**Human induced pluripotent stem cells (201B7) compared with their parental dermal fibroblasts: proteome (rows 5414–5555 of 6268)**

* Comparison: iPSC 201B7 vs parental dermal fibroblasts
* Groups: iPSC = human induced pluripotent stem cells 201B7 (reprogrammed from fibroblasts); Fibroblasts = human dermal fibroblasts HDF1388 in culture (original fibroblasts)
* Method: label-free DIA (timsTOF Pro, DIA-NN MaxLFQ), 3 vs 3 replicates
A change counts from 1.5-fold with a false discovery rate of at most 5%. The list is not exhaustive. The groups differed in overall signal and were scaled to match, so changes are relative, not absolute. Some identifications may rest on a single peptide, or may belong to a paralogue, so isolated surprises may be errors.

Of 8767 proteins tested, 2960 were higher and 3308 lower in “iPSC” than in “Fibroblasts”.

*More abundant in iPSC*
{"Gene name": "REPS1", "Name": "RalBP1-associated Eps domain-containing protein 1", "Factor": "1.7-fold", "Consistent replicates": "3/3"}
{"Gene name": "FAAP100", "Name": "Fanconi anemia core complex-associated protein 100", "Factor": "1.7-fold", "Consistent replicates": "3/3"}
{"Gene name": "USP33", "Name": "Ubiquitin carboxyl-terminal hydrolase 33", "Factor": "1.7-fold", "Consistent replicates": "3/3"}
{"Gene name": "CAD", "Name": "Multifunctional protein CAD", "Factor": "1.7-fold", "Consistent replicates": "3/3"}
{"Gene name": "TRA2A", "Name": "Transformer-2 protein homolog alpha", "Factor": "1.7-fold", "Consistent replicates": "3/3"}
{"Gene name": "NDUFAF2", "Name": "NADH dehydrogenase [ubiquinone] 1 alpha subcomplex assembly factor 2", "Factor": "1.7-fold", "Consistent replicates": "3/3"}
{"Gene name": "ARK2N", "Name": "Protein ARK2N", "Factor": "1.7-fold", "Consistent replicates": "3/3"}
{"Gene name": "BRI3BP", "Name": "BRI3-binding protein", "Factor": "1.7-fold", "Consistent replicates": "3/3"}
{"Gene name": "TOP3B", "Name": "DNA topoisomerase 3-beta-1", "Factor": "1.7-fold", "Consistent replicates": "3/3"}
{"Gene name": "PRPF38B", "Name": "Pre-mRNA-splicing factor 38B", "Factor": "1.7-fold", "Consistent replicates": "3/3"}
{"Gene name": "MNAT1", "Name": "CDK-activating kinase assembly factor MAT1", "Factor": "1.7-fold", "Consistent replicates": "3/3"}
{"Gene name": "RBBP5", "Name": "Retinoblastoma-binding protein 5", "Factor": "1.7-fold", "Consistent replicates": "3/3"}
{"Gene name": "PEX19", "Name": "Peroxisomal biogenesis factor 19", "Factor": "1.7-fold", "Consistent replicates": "3/3"}
{"Gene name": "ZFYVE19", "Name": "Abscission/NoCut checkpoint regulator", "Factor": "1.7-fold", "Consistent replicates": "3/3"}
{"Gene name": "STT3B", "Name": "Dolichyl-diphosphooligosaccharide--protein glycosyltransferase subunit STT3B", "Factor": "1.7-fold", "Consistent replicates": "3/3"}
{"Gene name": "CLPX", "Name": "ATP-dependent clpX-like chaperone, mitochondrial", "Factor": "1.7-fold", "Consistent replicates": "3/3"}
{"Gene name": "RAD1", "Name": "Cell cycle checkpoint protein RAD1", "Factor": "1.7-fold", "Consistent replicates": "3/3"}
{"Gene name": "ABCB7", "Name": "Iron-sulfur clusters transporter ABCB7, mitochondrial", "Factor": "1.7-fold", "Consistent replicates": "3/3"}
{"Gene name": "CSRP2", "Name": "Cysteine and glycine-rich protein 2", "Factor": "1.7-fold", "Consistent replicates": "3/3"}
{"Gene name": "ATRX", "Name": "Transcriptional regulator ATRX", "Factor": "1.7-fold", "Consistent replicates": "3/3"}
{"Gene name": "OSGEP", "Name": "tRNA N6-adenosine threonylcarbamoyltransferase", "Factor": "1.7-fold", "Consistent replicates": "3/3"}
{"Gene name": "HSPA14", "Name": "Heat shock 70 kDa protein 14", "Factor": "1.7-fold", "Consistent replicates": "3/3"}
{"Gene name": "ELP6", "Name": "Elongator complex protein 6", "Factor": "1.7-fold", "Consistent replicates": "3/3"}
{"Gene name": "ELOVL5", "Name": "Very long chain fatty acid elongase 5", "Factor": "1.7-fold", "Consistent replicates": "3/3"}
{"Gene name": "IVD", "Name": "Isovaleryl-CoA dehydrogenase, mitochondrial", "Factor": "1.7-fold", "Consistent replicates": "3/3"}
{"Gene name": "GABARAPL2", "Name": "Gamma-aminobutyric acid receptor-associated protein-like 2", "Factor": "1.7-fold", "Consistent replicates": "3/3"}
{"Gene name": "R3HCC1", "Name": "R3H and coiled-coil domain-containing protein 1", "Factor": "1.7-fold", "Consistent replicates": "3/3"}
{"Gene name": "TATDN1", "Name": "Deoxyribonuclease TATDN1", "Factor": "1.7-fold", "Consistent replicates": "3/3"}
{"Gene name": "SF3B3", "Name": "Splicing factor 3B subunit 3", "Factor": "1.7-fold", "Consistent replicates": "3/3"}
{"Gene name": "MCM3AP", "Name": "Germinal-center associated nuclear protein", "Factor": "1.7-fold", "Consistent replicates": "3/3"}
{"Gene name": "CNNM3", "Name": "Metal transporter CNNM3", "Factor": "1.7-fold", "Consistent replicates": "3/3"}
{"Gene name": "CNOT1", "Name": "CCR4-NOT transcription complex subunit 1", "Factor": "1.7-fold", "Consistent replicates": "3/3"}
{"Gene name": "PLAA", "Name": "Phospholipase A-2-activating protein", "Factor": "1.7-fold", "Consistent replicates": "3/3"}
{"Gene name": "TKFC", "Name": "Triokinase/FMN cyclase", "Factor": "1.7-fold", "Consistent replicates": "3/3"}
{"Gene name": "MED29", "Name": "Mediator of RNA polymerase II transcription subunit 29", "Factor": "1.7-fold", "Consistent replicates": "3/3"}
{"Gene name": "GTF2H5", "Name": "General transcription factor IIH subunit 5", "Factor": "1.7-fold", "Consistent replicates": "3/3"}
{"Gene name": "NCOA5", "Name": "Nuclear receptor coactivator 5", "Factor": "1.7-fold", "Consistent replicates": "3/3"}
{"Gene name": "AFG3L2", "Name": "Mitochondrial inner membrane m-AAA protease component AFG3L2", "Factor": "1.7-fold", "Consistent replicates": "3/3"}
{"Gene name": "PDZD11", "Name": "PDZ domain-containing protein 11", "Factor": "1.7-fold", "Consistent replicates": "3/3"}
{"Gene name": "POLR2I", "Name": "DNA-directed RNA polymerase II subunit RPB9", "Factor": "1.7-fold", "Consistent replicates": "3/3"}
{"Gene name": "LMNB1", "Name": "Lamin-B1", "Factor": "1.7-fold", "Consistent replicates": "3/3"}
{"Gene name": "EIF3K", "Name": "Eukaryotic translation initiation factor 3 subunit K", "Factor": "1.7-fold", "Consistent replicates": "3/3"}
{"Gene name": "MTHFS", "Name": "5-formyltetrahydrofolate cyclo-ligase", "Factor": "1.7-fold", "Consistent replicates": "3/3"}
{"Gene name": "ENSA", "Name": "Alpha-endosulfine", "Factor": "1.7-fold", "Consistent replicates": "3/3"}
{"Gene name": "RPAP3", "Name": "RNA polymerase II-associated protein 3", "Factor": "1.7-fold", "Consistent replicates": "3/3"}
{"Gene name": "FGFR1", "Name": "Fibroblast growth factor receptor 1", "Factor": "1.7-fold", "Consistent replicates": "3/3"}
{"Gene name": "INTS2", "Name": "Integrator complex subunit 2", "Factor": "1.7-fold", "Consistent replicates": "3/3"}
{"Gene name": "RPGRIP1L", "Name": "Protein fantom", "Factor": "1.7-fold", "Consistent replicates": "3/3"}
{"Gene name": "PPP6C", "Name": "Serine/threonine-protein phosphatase 6 catalytic subunit", "Factor": "1.7-fold", "Consistent replicates": "3/3"}
{"Gene name": "ATXN2L", "Name": "Ataxin-2-like protein", "Factor": "1.7-fold", "Consistent replicates": "3/3"}
{"Gene name": "RPL10", "Name": "Large ribosomal subunit protein uL16", "Factor": "1.7-fold", "Consistent replicates": "3/3"}
{"Gene name": "WDR77", "Name": "Methylosome protein WDR77", "Factor": "1.7-fold", "Consistent replicates": "3/3"}
{"Gene name": "RPIA", "Name": "Ribose-5-phosphate isomerase", "Factor": "1.7-fold", "Consistent replicates": "3/3"}
{"Gene name": "PPP2CA", "Name": "Serine/threonine-protein phosphatase 2A catalytic subunit alpha isoform", "Factor": "1.7-fold", "Consistent replicates": "3/3"}
{"Gene name": "LARS1", "Name": "Leucine--tRNA ligase, cytoplasmic", "Factor": "1.7-fold", "Consistent replicates": "3/3"}
{"Gene name": "DIS3", "Name": "Exosome complex exonuclease RRP44", "Factor": "1.7-fold", "Consistent replicates": "3/3"}
{"Gene name": "SESN3", "Name": "Sestrin-3", "Factor": "1.7-fold", "Consistent replicates": "3/3"}
{"Gene name": "NAF1", "Name": "H/ACA ribonucleoprotein complex non-core subunit NAF1", "Factor": "1.7-fold", "Consistent replicates": "3/3"}
{"Gene name": "TJP3", "Name": "Tight junction protein ZO-3", "Factor": "1.7-fold", "Consistent replicates": "3/3"}
{"Gene name": "OSGEPL1", "Name": "tRNA N6-adenosine threonylcarbamoyltransferase, mitochondrial", "Factor": "1.7-fold", "Consistent replicates": "3/3"}
{"Gene name": "ZFP36L1", "Name": "mRNA decay activator protein ZFP36L1", "Factor": "1.7-fold", "Consistent replicates": "3/3"}
{"Gene name": "DHX38", "Name": "Pre-mRNA-splicing factor ATP-dependent RNA helicase PRP16", "Factor": "1.7-fold", "Consistent replicates": "3/3"}
{"Gene name": "C2orf69", "Name": "Mitochondrial protein C2orf69", "Factor": "1.7-fold", "Consistent replicates": "3/3"}
{"Gene name": "DOP1A", "Name": "Protein DOP1A", "Factor": "1.7-fold", "Consistent replicates": "3/3"}
{"Gene name": "FKBP2", "Name": "Peptidyl-prolyl cis-trans isomerase FKBP2", "Factor": "1.7-fold", "Consistent replicates": "3/3"}
{"Gene name": "CROCC", "Name": "Rootletin", "Factor": "1.7-fold", "Consistent replicates": "3/3"}
{"Gene name": "CREBZF", "Name": "CREB/ATF bZIP transcription factor", "Factor": "1.7-fold", "Consistent replicates": "2/2"}
{"Gene name": "SLC37A4", "Name": "Glucose-6-phosphate exchanger SLC37A4", "Factor": "1.7-fold", "Consistent replicates": "3/3"}
{"Gene name": "KRR1", "Name": "KRR1 small subunit processome component homolog", "Factor": "1.7-fold", "Consistent replicates": "3/3"}
{"Gene name": "CDC16", "Name": "Cell division cycle protein 16 homolog", "Factor": "1.7-fold", "Consistent replicates": "3/3"}
{"Gene name": "LMTK2", "Name": "Serine/threonine-protein kinase LMTK2", "Factor": "1.7-fold", "Consistent replicates": "3/3"}

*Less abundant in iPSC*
{"Gene name": "TBC1D22A", "Description": "TBC1 domain family member 22A", "Factor": "1.9-fold", "Consistent replicates": "3/3"}
{"Gene name": "SYVN1", "Description": "E3 ubiquitin-protein ligase synoviolin", "Factor": "1.9-fold", "Consistent replicates": "3/3"}
{"Gene name": "ARPC2", "Description": "Actin-related protein 2/3 complex subunit 2", "Factor": "1.9-fold", "Consistent replicates": "3/3"}
{"Gene name": "FH", "Description": "Fumarate hydratase, mitochondrial", "Factor": "1.9-fold", "Consistent replicates": "3/3"}
{"Gene name": "CTDSP2", "Description": "Carboxy-terminal domain RNA polymerase II polypeptide A small phosphatase 2", "Factor": "1.9-fold", "Consistent replicates": "3/3"}
{"Gene name": "MTRF1L", "Description": "Peptide chain release factor 1-like, mitochondrial", "Factor": "1.9-fold", "Consistent replicates": "3/3"}
{"Gene name": "CCNYL1", "Description": "Cyclin-Y-like protein 1", "Factor": "1.9-fold", "Consistent replicates": "3/3"}
{"Gene name": "GPI", "Description": "Glucose-6-phosphate isomerase", "Factor": "1.9-fold", "Consistent replicates": "3/3"}
{"Gene name": "DYNC1I2", "Description": "Cytoplasmic dynein 1 intermediate chain 2", "Factor": "1.9-fold", "Consistent replicates": "3/3"}
{"Gene name": "NUBPL", "Description": "Iron-sulfur cluster transfer protein NUBPL", "Factor": "1.9-fold", "Consistent replicates": "3/3"}
{"Gene name": "VPS26C", "Description": "Vacuolar protein sorting-associated protein 26C", "Factor": "1.9-fold", "Consistent replicates": "3/3"}
{"Gene name": "ATP7A", "Description": "Copper-transporting ATPase 1", "Factor": "1.9-fold", "Consistent replicates": "3/3"}
{"Gene name": "SRPX", "Description": "Sushi repeat-containing protein SRPX", "Factor": "1.9-fold", "Consistent replicates": "3/3"}
{"Gene name": "CARD8", "Description": "Caspase recruitment domain-containing protein 8", "Factor": "1.9-fold", "Consistent replicates": "3/3"}
{"Gene name": "SRPRA", "Description": "Signal recognition particle receptor subunit alpha", "Factor": "1.9-fold", "Consistent replicates": "3/3"}
{"Gene name": "UFD1", "Description": "Ubiquitin recognition factor in ER-associated degradation protein 1", "Factor": "1.9-fold", "Consistent replicates": "3/3"}
{"Gene name": "SHOC1", "Description": "Protein shortage in chiasmata 1 ortholog", "Factor": "1.9-fold", "Consistent replicates": "3/3"}
{"Gene name": "MARCHF5", "Description": "E3 ubiquitin-protein ligase MARCHF5", "Factor": "1.9-fold", "Consistent replicates": "3/3"}
{"Gene name": "PSMF1", "Description": "Proteasome inhibitor PI31 subunit", "Factor": "1.9-fold", "Consistent replicates": "3/3"}
{"Gene name": "DYNC1H1", "Description": "Cytoplasmic dynein 1 heavy chain 1", "Factor": "1.9-fold", "Consistent replicates": "3/3"}
{"Gene name": "TMEM65", "Description": "Transmembrane protein 65", "Factor": "1.9-fold", "Consistent replicates": "3/3"}
{"Gene name": "SUCLG1", "Description": "Succinate--CoA ligase [ADP/GDP-forming] subunit alpha, mitochondrial", "Factor": "1.9-fold", "Consistent replicates": "3/3"}
{"Gene name": "VPS37A", "Description": "Vacuolar protein sorting-associated protein 37A", "Factor": "1.9-fold", "Consistent replicates": "3/3"}
{"Gene name": "SNTB1", "Description": "Beta-1-syntrophin", "Factor": "1.9-fold", "Consistent replicates": "3/3"}
{"Gene name": "PITPNA", "Description": "Phosphatidylinositol transfer protein alpha isoform", "Factor": "1.9-fold", "Consistent replicates": "3/3"}
{"Gene name": "NMNAT1", "Description": "Nicotinamide/nicotinic acid mononucleotide adenylyltransferase 1", "Factor": "1.9-fold", "Consistent replicates": "3/3"}
{"Gene name": "COG6", "Description": "Conserved oligomeric Golgi complex subunit 6", "Factor": "1.9-fold", "Consistent replicates": "3/3"}
{"Gene name": "MAPK9", "Description": "Mitogen-activated protein kinase 9", "Factor": "1.9-fold", "Consistent replicates": "3/3"}
{"Gene name": "PACSIN3", "Description": "Protein kinase C and casein kinase substrate in neurons protein 3", "Factor": "1.9-fold", "Consistent replicates": "3/3"}
{"Gene name": "PDE4DIP", "Description": "Myomegalin", "Factor": "1.9-fold", "Consistent replicates": "3/3"}
{"Gene name": "DIAPH2", "Description": "Protein diaphanous homolog 2", "Factor": "1.9-fold", "Consistent replicates": "3/3"}
{"Gene name": "MYD88", "Description": "Myeloid differentiation primary response protein MyD88", "Factor": "1.9-fold", "Consistent replicates": "3/3"}
{"Gene name": "EIF4G3", "Description": "Eukaryotic translation initiation factor 4 gamma 3", "Factor": "1.9-fold", "Consistent replicates": "3/3"}
{"Gene name": "GORASP2", "Description": "Golgi reassembly-stacking protein 2", "Factor": "1.9-fold", "Consistent replicates": "3/3"}
{"Gene name": "ABHD6", "Description": "Monoacylglycerol lipase ABHD6", "Factor": "1.9-fold", "Consistent replicates": "3/3"}
{"Gene name": "SERAC1", "Description": "Protein SERAC1", "Factor": "1.9-fold", "Consistent replicates": "3/3"}
{"Gene name": "MAP3K6", "Description": "Mitogen-activated protein kinase kinase kinase 6", "Factor": "1.9-fold", "Consistent replicates": "2/2"}
{"Gene name": "EMC6", "Description": "ER membrane protein complex subunit 6", "Factor": "1.9-fold", "Consistent replicates": "3/3"}
{"Gene name": "PDCD6", "Description": "Programmed cell death protein 6", "Factor": "1.8-fold", "Consistent replicates": "3/3"}
{"Gene name": "IDH3A", "Description": "Isocitrate dehydrogenase [NAD] subunit alpha, mitochondrial", "Factor": "1.8-fold", "Consistent replicates": "3/3"}
{"Gene name": "FRYL", "Description": "Protein furry homolog-like", "Factor": "1.8-fold", "Consistent replicates": "3/3"}
{"Gene name": "RAB8A", "Description": "Ras-related protein Rab-8A", "Factor": "1.8-fold", "Consistent replicates": "3/3"}
{"Gene name": "API5", "Description": "Apoptosis inhibitor 5", "Factor": "1.8-fold", "Consistent replicates": "3/3"}
{"Gene name": "RPS27L", "Description": "Ribosomal protein eS27-like", "Factor": "1.8-fold", "Consistent replicates": "3/3"}
{"Gene name": "TBC1D23", "Description": "TBC1 domain family member 23", "Factor": "1.8-fold", "Consistent replicates": "3/3"}
{"Gene name": "GGH", "Description": "Gamma-glutamyl hydrolase", "Factor": "1.8-fold", "Consistent replicates": "3/3"}
{"Gene name": "PLEKHA1", "Description": "Pleckstrin homology domain-containing family A member 1", "Factor": "1.8-fold", "Consistent replicates": "3/3"}
{"Gene name": "NANP", "Description": "N-acylneuraminate-9-phosphatase", "Factor": "1.8-fold", "Consistent replicates": "3/3"}
{"Gene name": "CD55", "Description": "Complement decay-accelerating factor", "Factor": "1.8-fold", "Consistent replicates": "3/3"}
{"Gene name": "RSPRY1", "Description": "RING finger and SPRY domain-containing protein 1", "Factor": "1.8-fold", "Consistent replicates": "3/3"}
{"Gene name": "LYRM4", "Description": "LYR motif-containing protein 4", "Factor": "1.8-fold", "Consistent replicates": "3/3"}
{"Gene name": "STX18", "Description": "Syntaxin-18", "Factor": "1.8-fold", "Consistent replicates": "3/3"}
{"Gene name": "SRA1", "Description": "Steroid receptor RNA activator 1", "Factor": "1.8-fold", "Consistent replicates": "3/3"}
{"Gene name": "ARLN", "Description": "Sarcoplasmic/endoplasmic reticulum calcium ATPase regulator ARLN", "Factor": "1.8-fold", "Consistent replicates": "3/3"}
{"Gene name": "RPL18", "Description": "Large ribosomal subunit protein eL18", "Factor": "1.8-fold", "Consistent replicates": "3/3"}
{"Gene name": "PPCS", "Description": "Phosphopantothenate--cysteine ligase", "Factor": "1.8-fold", "Consistent replicates": "3/3"}
{"Gene name": "GALM", "Description": "Galactose mutarotase", "Factor": "1.8-fold", "Consistent replicates": "3/3"}
{"Gene name": "GOLGA4", "Description": "Golgin subfamily A member 4", "Factor": "1.8-fold", "Consistent replicates": "3/3"}
{"Gene name": "ABCB10", "Description": "ATP-binding cassette sub-family B member 10, mitochondrial", "Factor": "1.8-fold", "Consistent replicates": "3/3"}
{"Gene name": "GLI2", "Description": "Zinc finger protein GLI2", "Factor": "1.8-fold", "Consistent replicates": "3/3"}
{"Gene name": "PDLIM5", "Description": "PDZ and LIM domain protein 5", "Factor": "1.8-fold", "Consistent replicates": "3/3"}
{"Gene name": "HSPA5", "Description": "Endoplasmic reticulum chaperone BiP", "Factor": "1.8-fold", "Consistent replicates": "3/3"}
{"Gene name": "SCFD1", "Description": "Sec1 family domain-containing protein 1", "Factor": "1.8-fold", "Consistent replicates": "3/3"}
{"Gene name": "NFS1", "Description": "Cysteine desulfurase", "Factor": "1.8-fold", "Consistent replicates": "3/3"}
{"Gene name": "CYSTM1", "Description": "Cysteine-rich and transmembrane domain-containing protein 1", "Factor": "1.8-fold", "Consistent replicates": "3/3"}
{"Gene name": "UNC93B1", "Description": "Protein unc-93 homolog B1", "Factor": "1.8-fold", "Consistent replicates": "3/3"}
{"Gene name": "SEC31A", "Description": "Protein transport protein Sec31A", "Factor": "1.8-fold", "Consistent replicates": "3/3"}
{"Gene name": "FLII", "Description": "Protein flightless-1 homolog", "Factor": "1.8-fold", "Consistent replicates": "3/3"}
{"Gene name": "COX7A2", "Description": "Cytochrome c oxidase subunit 7A2, mitochondrial", "Factor": "1.8-fold", "Consistent replicates": "3/3"}
{"Gene name": "HEPHL1", "Description": "Ferroxidase HEPHL1", "Factor": "1.8-fold", "Consistent replicates": "2/2"}
{"Gene name": "ATP6V1E1", "Description": "V-type proton ATPase subunit E 1", "Factor": "1.8-fold", "Consistent replicates": "3/3"}